## Secreted proteins of the marine bacterium Saprospira sp. CCB-QB6 grown in high-nutrient medium

Saprospira sp. CCB-QB6 is a marine filamentous gliding bacterium that preys on Vibrio parahaemolyticus, the agent of acute hepatopancreatic necrosis disease in shrimp. Predatory bacteria of this kind secrete hydrolytic enzymes to break down prey. Here the bacterium was grown alone for 9 hours in nutrient-rich medium, where it does not prey, and the culture supernatant was filtered free of cells and concentrated to collect secreted proteins.

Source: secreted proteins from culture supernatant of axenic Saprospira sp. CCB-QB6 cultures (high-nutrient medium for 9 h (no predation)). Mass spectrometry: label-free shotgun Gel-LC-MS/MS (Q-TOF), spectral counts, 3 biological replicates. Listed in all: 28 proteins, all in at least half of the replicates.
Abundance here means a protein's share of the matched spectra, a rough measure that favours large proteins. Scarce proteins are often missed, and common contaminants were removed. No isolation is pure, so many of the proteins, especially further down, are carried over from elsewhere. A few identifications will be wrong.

| symbol | protein name | share (ppm) | detected in |
| --- | --- | --- | --- |
| SGRA_1317 | Cytoplasmic fibril protein | 280000 | 3/3 |
| SGRA_2923 | Glutamate dehydrogenase | 140000 | 3/3 |
| SGRA_0782 | MAM domain-containing protein | 88000 | 3/3 |
| SGRA_0967 | Rhs family-like protein | 40000 | 3/3 |
| SapgrDRAFT_1579 | Carboxypeptidase regulatory-like domain-containing protein | 40000 | 3/3 |
| SapgrDRAFT_1617 | T9SS C-terminal target domain-containing protein | 40000 | 3/3 |
| SapgrDRAFT_1972 | Outer membrane protein beta-barrel domain-containing protein | 32000 | 3/3 |
| SapgrDRAFT_0692 | DUF5689 domain-containing protein | 26000 | 3/3 |
| SapgrDRAFT_0909 | Putative phage tail region protein | 26000 | 3/3 |
| SGRA_3073 | Peptidase M75, Imelysin | 25000 | 3/3 |
| SapgrDRAFT_0173 | Superoxide dismutase | 23000 | 3/3 |
| SapgrDRAFT_1155 | citrate synthase (unknown stereospecificity) | 22000 | 3/3 |
| SapgrDRAFT_0160 | Secretion system C-terminal sorting domain-containing protein | 20000 | 3/3 |
| SapgrDRAFT_3288 | PDK repeat-containing protein | 19000 | 3/3 |
| SGRA_3525 | L-glutamate gamma-semialdehyde dehydrogenase | 16000 | 3/3 |
| SapgrDRAFT_0711 | Glutamate dehydrogenase | 16000 | 3/3 |
| SapgrDRAFT_1266 | Branched-chain-amino-acid aminotransferase | 15000 | 3/3 |
| SGRA_1100 | Ig domain-containing protein | 11000 | 3/3 |
| SapgrDRAFT_2132 | Cytochrome c peroxidase | 11000 | 3/3 |
| SGRA_0671 | PA14 domain-containing protein | 11000 | 3/3 |
| SapgrDRAFT_1282 | DUF1573 domain-containing protein | 11000 | 2/3 |
| mdh | Malate dehydrogenase | 9400 | 3/3 |
| SGRA_3669 | Gliding motility-associated C-terminal domain-containing protein | 9300 | 3/3 |
| SapgrDRAFT_2430 | Secretion system C-terminal sorting domain-containing protein | 7800 | 3/3 |
| SapgrDRAFT_3196 | Saccharopine dehydrogenase-like oxidoreductase | 6200 | 3/3 |
| SapgrDRAFT_0691 | Outer membrane receptor protein | 6100 | 2/3 |
| SapgrDRAFT_2860 | PKD domain-containing protein | 4700 | 2/3 |
| SapgrDRAFT_0013 | Putative periplasmic lipoprotein | 4600 | 2/3 |

Alongside proteins carrying type IX secretion system C-terminal sorting domains, an Rhs family protein, an imelysin-family peptidase and a phage-tail-like protein, the list holds cytoplasmic metabolic enzymes such as glutamate dehydrogenase, citrate synthase and malate dehydrogenase. These probably come from some cell lysis or membrane vesicles, not dedicated secretion. The most abundant entry is a cytoplasmic fibril protein, a filament component of gliding bacteria.